## Neurospora crassa nop-1 (rRNA 2'-O-methyltransferase fibrillarin)

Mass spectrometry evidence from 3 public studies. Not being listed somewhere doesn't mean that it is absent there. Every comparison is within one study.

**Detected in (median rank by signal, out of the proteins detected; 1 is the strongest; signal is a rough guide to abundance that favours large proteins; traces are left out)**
* cultured cells — rank 340 of 3200 (2 studies, 320 to 360)
* mycelium — rank 360 of 3600 (1 study)
* conidia — rank 390 of 3600 (1 study)